Title: SCO2, Protein SCO2, mitochondrial in Saccharomyces cerevisiae

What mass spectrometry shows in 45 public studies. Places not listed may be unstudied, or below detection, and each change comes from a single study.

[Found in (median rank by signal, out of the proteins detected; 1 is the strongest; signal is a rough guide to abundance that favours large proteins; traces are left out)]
- meiotic cells	#1500 of 2600 (1 study)
- colonies	#1600 of 2500 (1 study)
- cultured cells	#2100 of 3700 (29 studies, middle half 1500 to 2300)

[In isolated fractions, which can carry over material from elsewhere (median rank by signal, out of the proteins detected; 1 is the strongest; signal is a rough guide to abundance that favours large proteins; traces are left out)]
- cultured cells, mitochondria	#680 of 2800 (5 studies, 330 to 770)
- cultured cells, carbonate-washed membranes	#860 of 2900 (1 study)
- cultured cells, nucleus	#980 of 3300 (1 study)

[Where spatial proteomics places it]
- mitochondrion	yeast cells

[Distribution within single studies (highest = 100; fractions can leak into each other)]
- fractions of cultured cells: ER membranes, Rtn1 immunoisolation 100, carbonate-washed membranes 93, crude membranes 36, whole 25
- fractions of cultured cells: 3,000 g pellet 100, 1,000 g pellet 77, 6,000 g pellet 29

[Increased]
- tunicamycin (4 h) vs untreated, in wild-type Saccharomyces cerevisiae cells grown in SCD medium: 2.3× (n=4)
- 2 h glycerol at 37°C vs glucose, wild type, in Saccharomyces cerevisiae BY4741 cells: 1.6× (n=4)
- ethanol vs glucose as carbon source, wild type, in Saccharomyces cerevisiae cells: 4.6× (n=4)

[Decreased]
- nitrogen limitation (C/N 50) vs carbon limitation, in Saccharomyces cerevisiae chemostat cultures at dilution rate 0.2 per hour: 1.5× (n=2)
- nitrogen limitation (C/N 115) vs carbon limitation, in Saccharomyces cerevisiae chemostat cultures at dilution rate 0.2 per hour: 2.2× (n=2)
- ups1Δ vs wild type, in Saccharomyces cerevisiae cells grown in synthetic complete glucose medium: 2.4× (n=4)

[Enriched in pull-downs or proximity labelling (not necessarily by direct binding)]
- Hsp78-GFP pull-down vs control pull-down, in anti-GFP pull-downs from Saccharomyces cerevisiae cells grown in galactose medium: quantified only in WT Hsp78-GFP (n=4)
- Hsp78-GFP pull-down vs control pull-down, both in rho0 cells, in anti-GFP pull-downs from Saccharomyces cerevisiae rho0 cells lacking mitochondrial DNA grown in galactose medium: quantified only in rho0 Hsp78-GFP (n=4)
- ALFA-tagged Lcb1 pull-down vs untagged control pull-down, in anti-ALFA pull-downs from Saccharomyces cerevisiae cells: quantified only in Lcb1 wild type (n=3)
- Mic60-PA pull-down vs untagged wild-type control, in Protein A affinity purifications from Saccharomyces cerevisiae mitochondria: 5.3× (n=4)
- Psd1-His vs untagged wild type, in Psd1-His containing complexes from mitochondria of Saccharomyces cerevisiae: 120× (n=4)
- intermembrane space APEX vs no APEX, wild type, in streptavidin pull-downs of biotinylated proteins from isolated mitochondria of Saccharomyces cerevisiae: quantified only in WT IMS-APEX (n=4)

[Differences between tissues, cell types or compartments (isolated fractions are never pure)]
- Elo3-isolated ER membranes vs whole cell lysate, in Saccharomyces cerevisiae cells expressing Elo3 bait grown in SCD complete medium: 5.4× higher (n=3)
- Rtn1-isolated ER membranes vs whole cell lysate, in Saccharomyces cerevisiae cells expressing Rtn1 bait grown in SCD complete medium: 5× higher (n=3)